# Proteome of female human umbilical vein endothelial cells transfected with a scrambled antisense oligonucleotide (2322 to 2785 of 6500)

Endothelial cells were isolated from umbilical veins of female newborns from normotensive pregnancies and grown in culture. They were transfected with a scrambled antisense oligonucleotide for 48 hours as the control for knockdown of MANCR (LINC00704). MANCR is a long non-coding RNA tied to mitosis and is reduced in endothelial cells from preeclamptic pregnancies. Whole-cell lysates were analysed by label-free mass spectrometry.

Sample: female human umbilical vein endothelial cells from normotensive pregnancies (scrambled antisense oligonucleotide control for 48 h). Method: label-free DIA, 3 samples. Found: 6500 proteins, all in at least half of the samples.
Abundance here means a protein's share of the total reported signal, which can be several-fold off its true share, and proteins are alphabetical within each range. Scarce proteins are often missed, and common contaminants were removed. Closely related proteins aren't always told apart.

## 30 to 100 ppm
Aladin (AAAS); Alpha- and gamma-adaptin-binding protein p34 (AAGAB); ATP-binding cassette sub-family D member 1 (ABCD1); ATP-binding cassette sub-family D member 3 (ABCD3); 3-ketoacyl-CoA thiolase, peroxisomal (ACAA1); Complex I assembly factor ACAD9, mitochondrial (ACAD9); Acyl-coenzyme A thioesterase 13 (ACOT13); Peroxisomal acyl-coenzyme A oxidase 3 (ACOX3); Actin-related protein 10 (ACTR10); Alpha-adducin (ADD1); Adipogenesis regulatory factor (ADIRF); ADP-ribosylhydrolase ARH3 (ADPRS); S-adenosylhomocysteine hydrolase-like protein 1 (AHCYL1); Adenylate kinase 4, mitochondrial (AK4); Delta-aminolevulinic acid dehydratase (ALAD); Chitobiosyldiphosphodolichol beta-mannosyltransferase (ALG1); Alpha-1,3/1,6-mannosyltransferase ALG2 (ALG2); Angiomotin-like protein 2 (AMOTL2); Anaphase-promoting complex subunit 5 (ANAPC5); Ankyrin repeat and KH domain-containing protein 1 (ANKHD1); Apolipoprotein E (APOE); Arf-GAP with Rho-GAP domain, ANK repeat and PH domain-containing protein 1 (ARAP1); Arf-GAP with Rho-GAP domain, ANK repeat and PH domain-containing protein 3 (ARAP3).
ADP-ribosylation factor GTPase-activating protein 2 (ARFGAP2); ADP-ribosylation factor GTPase-activating protein 3 (ARFGAP3); Rho GTPase-activating protein 17 (ARHGAP17); Rho GTPase-activating protein 31 (ARHGAP31); AT-rich interactive domain-containing protein 1A (ARID1A); AT-rich interactive domain-containing protein 1B (ARID1B); ADP-ribosylation factor-like protein 6-interacting protein 1 (ARL6IP1); ADP-ribosylation factor-like protein 8A (ARL8A); Probable bifunctional dTTP/UTP pyrophosphatase/methyltransferase protein (ASMTL); Autophagy-related protein 9A (ATG9A); Atlastin-2 (ATL2); ATP synthase F(1) complex subunit epsilon, mitochondrial (ATP5F1E/ATP5F1EP2); ATP synthase peripheral stalk subunit F6, mitochondrial (ATP5PF); V-type proton ATPase 116 kDa subunit a 2 (ATP6V0A2); Tyrosine-protein kinase receptor UFO (AXL); BPTF-associated chromatin complex component 1 (BACC1); BAG family molecular chaperone regulator 1 (BAG1); Brain acid soluble protein 1 (BASP1); Basal cell adhesion molecule (BCAM); Bridging integrator 3 (BIN3); Ribosome biogenesis protein BOP1 (BOP1); 3'(2'),5'-bisphosphate nucleotidase 1 (BPNT1); Lys-63-specific deubiquitinase BRCC36 (BRCC3).
Protein BRICK1 (BRK1); Protein BUD31 homolog (BUD31); Protein C10 (C12orf57); Calcium/calmodulin-dependent protein kinase type 1 (CAMK1); Core-binding factor subunit beta (CBFB); Coiled-coil and C2 domain-containing protein 1A (CC2D1A); Coiled-coil domain-containing protein 124 (CCDC124); Vacuolar fusion protein CCZ1 homolog B (CCZ1B/CCZ1); Complement decay-accelerating factor (CD55); Ubiquitin-conjugating enzyme E2 R1 (CDC34); Cyclin-dependent kinase 17 (CDK17); Cyclin-dependent kinase 2 (CDK2); CCAAT/enhancer-binding protein zeta (CEBPZ); CUGBP Elav-like family member 1 (CELF1); Coiled-coil-helix-coiled-coil-helix domain-containing protein 2 (CHCHD2); Calcium homeostasis endoplasmic reticulum protein (CHERP); Probable cytosolic iron-sulfur protein assembly protein CIAO1 (CIAO1); Anamorsin (CIAPIN1); CLIP-associating protein 1 (CLASP1); Mitochondrial disaggregase (CLPB); Clathrin light chain B (CLTB); Conserved oligomeric Golgi complex subunit 1 (COG1); Conserved oligomeric Golgi complex subunit 2 (COG2).
Collagen alpha-2(IV) chain (COL4A2); COMM domain-containing protein 10 (COMMD10); COMM domain-containing protein 2 (COMMD2); COMM domain-containing protein 4 (COMMD4); Coatomer subunit gamma-2 (COPG2); COP9 signalosome complex subunit 7a (COPS7A); Cytochrome c oxidase subunit 6A1, mitochondrial (COX6A1); Cytochrome c oxidase subunit 7B, mitochondrial (COX7B); Copine-2 (CPNE2); Quinone oxidoreductase-like protein 1 (CRYZL1); RNA polymerase-associated protein CTR9 homolog (CTR9); Cullin-3 (CUL3); Protein CUSTOS (CUSTOS); CWF19-like protein 1 (CWF19L1); Diacylglycerol lipase-beta (DAGLB); Death-associated protein 1 (DAP); Death-associated protein kinase 3 (DAPK3); Deoxycytidylate deaminase (DCTD); Probable ATP-dependent RNA helicase DDX20 (DDX20); ATP-dependent RNA helicase DDX24 (DDX24); Probable ATP-dependent RNA helicase DDX49 (DDX49); DENN domain-containing protein 3 (DENND3); Dehydrogenase/reductase SDR family member 7 (DHRS7).
2-oxoadipate dehydrogenase complex component E1 (DHTKD1); Dimethyladenosine transferase (DIMT1); DmX-like protein 1 (DMXL1); Dynein axonemal assembly factor 5 (DNAAF5); DnaJ homolog subfamily C member 3 (DNAJC3); Aspartyl aminopeptidase (DNPEP); Dedicator of cytokinesis protein 4 (DOCK4); Diphthine methyl ester synthase (DPH5); Dipeptidyl peptidase 2 (DPP7); Dual specificity protein phosphatase 23 (DUSP23); Dual specificity protein phosphatase 3 (DUSP3); Probable rRNA-processing protein EBP2 (EBNA1BP2); Ethylmalonyl-CoA decarboxylase (ECHDC1); Enhancer of mRNA-decapping protein 3 (EDC3); Endothelial differentiation-related factor 1 (EDF1); Early endosome antigen 1 (EEA1); Elongation factor-like GTPase 1 (EFL1); Ephrin-B1 (EFNB1); Translation initiation factor eIF2B subunit alpha (EIF2B1); Eukaryotic translation initiation factor 4 gamma 3 (EIF4G3); Elongator complex protein 1 (ELP1); Emerin (EMD); Bis(5'-adenosyl)-triphosphatase ENPP4 (ENPP4).
Alpha-endosulfine (ENSA); Transcription and mRNA export factor ENY2 (ENY2); Band 4.1-like protein 2 (EPB41L2); Band 4.1-like protein 3 (EPB41L3); Ephrin type-B receptor 2 (EPHB2); DNA excision repair protein ERCC-6-like (ERCC6L); Transcriptional regulator ERG (ERG); Endoplasmic reticulum-Golgi intermediate compartment protein 2 (ERGIC2); Endothelial cell-selective adhesion molecule (ESAM); Exocyst complex component 5 (EXOC5); Exocyst complex component 8 (EXOC8); Acyl-CoA 6-desaturase (FADS2); FYVE, RhoGEF and PH domain-containing protein 5 (FGD5); FAD synthase (FLAD1); Fibronectin type III domain-containing protein 3B (FNDC3B); Protein farnesyltransferase/geranylgeranyltransferase type-1 subunit alpha (FNTA); Focadhesin (FOCAD); Alpha-ketoglutarate-dependent dioxygenase FTO (FTO); pre-rRNA 2'-O-ribose RNA methyltransferase FTSJ3 (FTSJ3); GTPase-activating protein and VPS9 domain-containing protein 1 (GAPVD1); Lysosomal acid glucosylceramidase (GBA1); Glutaryl-CoA dehydrogenase, mitochondrial (GCDH); Glioma pathogenesis-related protein 1 (GLIPR1).
Glia maturation factor gamma (GMFG); Guanine nucleotide-binding protein subunit alpha-13 (GNA13); Guanine nucleotide-binding protein G(i) subunit alpha-3 (GNAI3); Guanine nucleotide-binding protein-like 1 (GNL1); Golgi integral membrane protein 4 (GOLIM4); Glutathione peroxidase 7 (GPX7); Growth factor receptor-bound protein 14 (GRB14); Beta-adrenergic receptor kinase 1 (GRK2); G-rich sequence factor 1 (GRSF1); Glutathione S-transferase theta-2 (GSTT2/GSTT2B); Histone H1.10 (H1-10); HBS1-like protein (HBS1L); Haloacid dehalogenase-like hydrolase domain-containing 5 (HDHD5); Probable E3 ubiquitin-protein ligase HERC4 (HERC4); Adenosine 5'-monophosphoramidase HINT2 (HINT2); Hexokinase-2 (HK2); Homer protein homolog 3 (HOMER3); Heat shock factor-binding protein 1 (HSBP1); Heat shock 70 kDa protein 14 (HSPA14); Serine protease HTRA2, mitochondrial (HTRA2); Huntingtin (HTT); Interferon-induced protein 44 (IFI44); Interferon-induced protein with tetratricopeptide repeats 2 (IFIT2).
Cation-independent mannose-6-phosphate receptor (IGF2R); Inhibitor of nuclear factor kappa-B kinase-interacting protein (IKBIP); Integrator complex subunit 13 (INTS13); Importin-11 (IPO11); Immunity-related GTPase family Q protein (IRGQ); IST1 homolog (IST1); Inosine triphosphate pyrophosphatase (ITPA); Tyrosine-protein kinase JAK1 (JAK1); Jupiter microtubule associated homolog 2 (JPT2); Kelch-like protein 22 (KLHL22); KRR1 small subunit processome component homolog (KRR1); Keratin, type I cytoskeletal 18 (KRT18); Kynurenine--oxoglutarate transaminase 3 (KYAT3); Ragulator complex protein LAMTOR5 (LAMTOR5); La-related protein 4B (LARP4B); LIM and senescent cell antigen-like-containing domain protein 1 (LIMS1); VIP36-like protein (LMAN2L); Lysyl oxidase homolog 2 (LOXL2); Lysophosphatidylcholine acyltransferase 2 (LPCAT2); Lipoma-preferred partner (LPP); Leucine-rich repeat and calponin homology domain-containing protein 1 (LRCH1); Transforming growth factor beta activator LRRC32 (LRRC32); Volume-regulated anion channel subunit LRRC8A (LRRC8A).
Lanosterol synthase (LSS); Protein LTV1 homolog (LTV1); Putative RNA-binding protein Luc7-like 2 (LUC7L2); Cell growth-regulating nucleolar protein (LYAR); Lysophospholipase-like protein 1 (LYPLAL1); Mitotic spindle assembly checkpoint protein MAD1 (MAD1L1); Endoplasmic reticulum mannosyl-oligosaccharide 1,2-alpha-mannosidase (MAN1B1); Alpha-mannosidase 2 (MAN2A1); Lysosomal alpha-mannosidase (MAN2B1); Mesencephalic astrocyte-derived neurotrophic factor (MANF); Mitogen-activated protein kinase kinase kinase 11 (MAP3K11); Midasin (MDN1); Male-enhanced antigen 1 (MEA1); Protein-L-histidine N-pros-methyltransferase (METTL9); Microsomal glutathione S-transferase 2 (MGST2); E3 ubiquitin-protein ligase MIB1 (MIB1); Ubiquitin carboxyl-terminal hydrolase MINDY-3 (MINDY3); Malectin (MLEC); ER membrane protein complex subunit 5 (MMGT1); Mannose-P-dolichol utilization defect 1 protein (MPDU1); U3 small nucleolar ribonucleoprotein protein MPP10 (MPHOSPH10); Large ribosomal subunit protein bL17m (MRPL17); Large ribosomal subunit protein uL22m (MRPL22).
Large ribosomal subunit protein uL3m (MRPL3); Large ribosomal subunit protein mL41 (MRPL41); Large ribosomal subunit protein mL49 (MRPL49); Large ribosomal subunit protein mL53 (MRPL53); Large ribosomal subunit protein mL66 (MRPS18A); Small ribosomal subunit protein mS25 (MRPS25); Small ribosomal subunit protein bS1m (MRPS28); Metastasis-associated protein MTA2 (MTA2); Mitochondrial carrier homolog 2 (MTCH2); Protein LYRIC (MTDH); Bifunctional methylenetetrahydrofolate dehydrogenase/cyclohydrolase, mitochondrial (MTHFD2); Myotubularin (MTM1); Poly(A) RNA polymerase, mitochondrial (MTPAP); Diphosphomevalonate decarboxylase (MVD); E3 ubiquitin-protein ligase MYCBP2 (MYCBP2); Myelin expression factor 2 (MYEF2); Unconventional myosin-Id (MYO1D); Unconventional myosin-IXb (MYO9B); Mitotic-spindle organizing protein 2B (MZT2B); N-alpha-acetyltransferase 25, NatB auxiliary subunit (NAA25); N-alpha-acetyltransferase 35, NatC auxiliary subunit (NAA35); Glutamine-dependent NAD(+) synthetase (NADSYN1); Alpha-N-acetylgalactosaminidase (NAGA).
NBAS subunit of NRZ tethering complex (NBAS); Neurobeachin-like protein 2 (NBEAL2); Condensin complex subunit 1 (NCAPD2); Neuronal calcium sensor 1 (NCS1); Protein NDRG3 (NDRG3); NADH dehydrogenase [ubiquinone] 1 alpha subcomplex subunit 12 (NDUFA12); NADH dehydrogenase [ubiquinone] 1 alpha subcomplex subunit 5 (NDUFA5); NADH dehydrogenase [ubiquinone] 1 alpha subcomplex subunit 6 (NDUFA6); NADH dehydrogenase [ubiquinone] 1 beta subcomplex subunit 10 (NDUFB10); NADH dehydrogenase [ubiquinone] 1 beta subcomplex subunit 5, mitochondrial (NDUFB5); NADH dehydrogenase [ubiquinone] 1 beta subcomplex subunit 9 (NDUFB9); NADH dehydrogenase [ubiquinone] iron-sulfur protein 2, mitochondrial (NDUFS2); Ribosome quality control complex subunit NEMF (NEMF); NFU1 iron-sulfur cluster scaffold homolog, mitochondrial (NFU1); H/ACA ribonucleoprotein complex subunit 2 (NHP2); Protein NipSnap homolog 3A (NIPSNAP3A); NACHT, LRR and PYD domains-containing protein 1 (NLRP1); 60S ribosomal export protein NMD3 (NMD3); Nucleolar complex protein 3 homolog (NOC3L); Nucleolar complex protein 4 homolog (NOC4L); Nucleolar protein 10 (NOL10); Nucleolar protein 11 (NOL11); Nuclear receptor-binding protein 2 (NRBP2).
Nardilysin (NRDC); Ribosome biogenesis protein NSA2 homolog (NSA2); Vesicle-fusing ATPase (NSF); Cytosolic purine 5'-nucleotidase (NT5C2); NudC domain-containing protein 2 (NUDCD2); NudC domain-containing protein 3 (NUDCD3); Nucleotide triphosphate diphosphatase NUDT15 (NUDT15); Nuclear pore complex protein Nup153 (NUP153); Nucleoporin Nup37 (NUP37); Nucleoporin Nup43 (NUP43); Nuclear pore complex protein Nup50 (NUP50); Nucleoredoxin (NXN); Oxysterol-binding protein 1 (OSBP); Oxysterol-binding protein-related protein 11 (OSBPL11); RNA polymerase II-associated factor 1 homolog (PAF1); p21-activated protein kinase-interacting protein 1 (PAK1IP1); Palmdelphin (PALMD); Propionyl-CoA carboxylase alpha chain, mitochondrial (PCCA); PEST proteolytic signal-containing nuclear protein (PCNP); Prenylcysteine oxidase 1-like (PCYOX1L); Ethanolamine-phosphate cytidylyltransferase (PCYT2); Phosducin-like protein 3 (PDCL3); Pyruvate dehydrogenase phosphatase regulatory subunit, mitochondrial (PDPR).
Sister chromatid cohesion protein PDS5 homolog B (PDS5B); Glucose 1,6-bisphosphate synthase (PGM2L1); Glycerol-3-phosphate phosphatase (PGP); Phosphorylated adapter RNA export protein (PHAX); Phosphatidylinositol 3-kinase catalytic subunit type 3 (PIK3C3); Phosphoinositide 3-kinase regulatory subunit 4 (PIK3R4); Phosphatidylinositol 5-phosphate 4-kinase type-2 alpha (PIP4K2A); Tissue-type plasminogen activator (PLAT); Plexin-A2 (PLXNA2); Phosphomannomutase 2 (PMM2); GDP-fucose protein O-fucosyltransferase 1 (POFUT1); DNA polymerase alpha subunit B (POLA2); DNA-directed RNA polymerase II subunit RPB1 (POLR2A); DNA-directed RNA polymerases I, II, and III subunit RPABC1 (POLR2E); DNA-directed RNA polymerase II subunit RPB9 (POLR2I); Nuclear envelope pore membrane protein POM 121 (POM121); Ribonucleases P/MRP protein subunit POP1 (POP1); Suppressor of SWI4 1 homolog (PPAN); Phosphopantothenate--cysteine ligase (PPCS); Liprin-alpha-1 (PPFIA1); Peptidyl-prolyl cis-trans isomerase F, mitochondrial (PPIF); Protein phosphatase 1 regulatory subunit 12A (PPP1R12A); Phostensin (PPP1R18).
Peptidylprolyl isomerase domain and WD repeat-containing protein 1 (PPWD1); Polyglutamine-binding protein 1 (PQBP1); PRA1 family protein 2 (PRAF2); Peroxiredoxin-4 (PRDX4); 5'-AMP-activated protein kinase catalytic subunit alpha-1 (PRKAA1); Interferon-inducible double-stranded RNA-dependent protein kinase activator A (PRKRA); U4/U6 small nuclear ribonucleoprotein Prp4 (PRPF4); Pre-mRNA-processing factor 6 (PRPF6); Protein PRRC2A (PRRC2A); Proteasome subunit beta type-9 (PSMB9); Proteasome inhibitor PI31 subunit (PSMF1); Phosphoserine phosphatase (PSPH); Polypyrimidine tract-binding protein 3 (PTBP3); Pentatricopeptide repeat-containing protein 1, mitochondrial (PTCD1); Phosphatidylserine synthase 1 (PTDSS1); Prostaglandin E synthase 2 (PTGES2); Poliovirus receptor (PVR); Periodic tryptophan protein 2 homolog (PWP2); Apoptosis-associated speck-like protein containing a CARD (PYCARD); Pyrroline-5-carboxylate reductase 1, mitochondrial (PYCR1); Dihydropteridine reductase (QDPR); KH domain-containing RNA-binding protein QKI (QKI); Sulfhydryl oxidase 2 (QSOX2).
Ras-related protein Rab-31 (RAB31); Ras-related protein Rab-32 (RAB32); Ras-related protein Rab-33B (RAB33B); Ras-related protein Rab-3D (RAB3D); Rab3 GTPase-activating protein non-catalytic subunit (RAB3GAP2); Ras-related protein Rab-6C (RAB6C); Ras-related protein Rab-9A (RAB9A); Guanine nucleotide exchange factor MSS4 (RABIF); Rab-like protein 6 (RABL6); mRNA export factor RAE1 (RAE1); RNA 3'-terminal phosphate cyclase-like protein (RCL1); RalBP1-associated Eps domain-containing protein 1 (REPS1); Protein RER1 (RER1); Replication factor C subunit 5 (RFC5); Rho family-interacting cell polarization regulator 1 (RIPOR1); Regulator of microtubule dynamics protein 1 (RMDN1); E3 ubiquitin-protein ligase RNF114 (RNF114); E3 ubiquitin-protein ligase RNF25 (RNF25); Protein XRP2 (RP2); Replication protein A 32 kDa subunit (RPA2); RNA polymerase II-associated protein 3 (RPAP3); Ribosome production factor 2 homolog (RPF2); Ribosomal protein uL24-like (RPL26L1).
Ribonuclease P protein subunit p40 (RPP40); Regulation of nuclear pre-mRNA domain-containing protein 1B (RPRD1B); Ribosomal protein S6 kinase alpha-3 (RPS6KA3); Ras-related protein R-Ras2 (RRAS2); U3 small nucleolar RNA-interacting protein 2 (RRP9); Reticulon-3 (RTN3); Phosphatidylinositol-3-phosphatase SAC1 (SACM1L); Scaffold attachment factor B1 (SAFB); SAP30-binding protein (SAP30BP); U4/U6.U5 tri-snRNP-associated protein 1 (SART1); Secretory carrier-associated membrane protein 1 (SCAMP1); SCY1-like protein 2 (SCYL2); Protein SDA1 homolog (SDAD1); Protein transport protein Sec24B (SEC24B); Selenoprotein H (SELENOH); Sentrin-specific protease 3 (SENP3); Septin-6 (SEPTIN6); SH3 and PX domain-containing protein 2B (SH3PXD2B); Nucleotide exchange factor SIL1 (SIL1); Sialin (SLC17A5); Long-chain fatty acid transport protein 3 (SLC27A3); Sodium bicarbonate cotransporter 3 (SLC4A7); High affinity cationic amino acid transporter 1 (SLC7A1).
Schlafen family member 5 (SLFN5); SWI/SNF-related matrix-associated actin-dependent regulator of chromatin subfamily A member 4 (SMARCA4); Structural maintenance of chromosomes protein 4 (SMC4); Serine/threonine-protein kinase SMG1 (SMG1); U1 small nuclear ribonucleoprotein C (SNRPC); SNW domain-containing protein 1 (SNW1); Sorting nexin-18 (SNX18); Sorting nexin-27 (SNX27); Sorting nexin-4 (SNX4); SPATS2-like protein (SPATS2L); Signal peptide peptidase-like 2A (SPPL2A); Sepiapterin reductase (SPR); Serine/arginine-rich splicing factor 5 (SRSF5); Sulfiredoxin-1 (SRXN1); Signal transducing adapter molecule 1 (STAM); Signal transducer and activator of transcription 2 (STAT2); Signal transducer and activator of transcription 6 (STAT6); Stimulator of interferon genes protein (STING1); Serine/threonine-protein kinase 4 (STK4); Dolichyl-diphosphooligosaccharide--protein glycosyltransferase subunit STT3B (STT3B); Syntaxin-10 (STX10); Sulfotransferase 1A3 (SULT1A3/SULT1A4); Small ubiquitin-related modifier 1 (SUMO1).
Small ubiquitin-related modifier 2 (SUMO2); Sulfite oxidase, mitochondrial (SUOX); Transcription elongation factor SPT5 (SUPT5H); Transcription elongation factor SPT6 (SUPT6H); Translational activator of cytochrome c oxidase 1 (TACO1); Antigen peptide transporter 2 (TAP2); Deoxyribonuclease TATDN1 (TATDN1); Transducin beta-like protein 2 (TBL2); TATA box-binding protein-like 1 (TBPL1); Transcription elongation regulator 1 (TCERG1); Very-long-chain enoyl-CoA reductase (TECR); Testis-expressed protein 264 (TEX264); Transcription factor A, mitochondrial (TFAM); Protein THEM6 (THEM6); THO complex subunit 6 (THOC6); THUMP domain-containing protein 1 (THUMPD1); Translation machinery-associated protein 7 (TMA7); Transmembrane emp24 domain-containing protein 1 (TMED1); Transmembrane emp24 domain-containing protein 3 (TMED3); Transmembrane emp24 domain-containing protein 4 (TMED4); Proton-transporting V-type ATPase complex assembly regulator TMEM9 (TMEM9); Protein O-mannosyl-transferase TMTC3 (TMTC3); Transmembrane and ubiquitin-like domain-containing protein 1 (TMUB1).
Thioredoxin-related transmembrane protein 4 (TMX4); Tumor necrosis factor ligand superfamily member 4 (TNFSF4); Tensin-1 (TNS1); Target of Myb1 membrane trafficking protein (TOM1); DNA topoisomerase 2-beta (TOP2B); Torsin-1A (TOR1A); TP53-binding protein 1 (TP53BP1); Tumor protein D52 (TPD52); Tropomyosin beta chain (TPM2); TNF receptor-associated factor 6 (TRAF6); Trafficking protein particle complex subunit 3 (TRAPPC3); Pachytene checkpoint protein 2 homolog (TRIP13); Thiosulfate sulfurtransferase (TST); Tetratricopeptide repeat protein 21B (TTC21B); Thymidylate synthase (TYMS); Ubiquitin-associated protein 2 (UBAP2); Ubiquitin-conjugating enzyme E2 G1 (UBE2G1); Ubiquitin-conjugating enzyme E2 Q1 (UBE2Q1); Ubiquitin-conjugating enzyme E2 R2 (UBE2R2); Ubiquitin-conjugating enzyme E2 variant 2 (UBE2V2); Ubiquilin-2 (UBQLN2); Ubiquitin-fold modifier-conjugating enzyme 1 (UFC1); Ufm1-specific protease 2 (UFSP2).
Uridine phosphorylase 1 (UPP1); Cytochrome b-c1 complex subunit 8 (UQCRQ); U3 small nucleolar RNA-associated protein 14 homolog A (UTP14A); U3 small nucleolar RNA-associated protein 15 homolog (UTP15); U3 small nucleolar RNA-associated protein 18 homolog (UTP18); U3 small nucleolar RNA-associated protein 4 homolog (UTP4); Vesicle-associated membrane protein 3 (VAMP3); Vesicle-associated membrane protein 5 (VAMP5); Non-selective voltage-gated ion channel VDAC3 (VDAC3); Protein virilizer homolog (VIRMA); Vacuolar protein sorting-associated protein 28 homolog (VPS28); Vacuolar protein sorting-associated protein 33A (VPS33A); Vacuolar protein-sorting-associated protein 36 (VPS36); Vacuolar protein sorting-associated protein 45 (VPS45); WD repeat-containing protein 11 (WDR11); Ribosome biogenesis protein WDR12 (WDR12); WD repeat-containing protein 18 (WDR18); WD repeat-containing protein 47 (WDR47); Exportin-4 (XPO4); YTH domain-containing family protein 2 (YTHDF2); AN1-type zinc finger protein 1 (ZFAND1); DBIRD complex subunit ZNF326 (ZNF326); Zinc finger protein 512 (ZNF512).
Cytoplasmic 60S subunit biogenesis factor ZNF622 (ZNF622); Zinc finger protein 638 (ZNF638); Protein ZNRD2 (ZNRD2); Zinc finger Ran-binding domain-containing protein 2 (ZRANB2).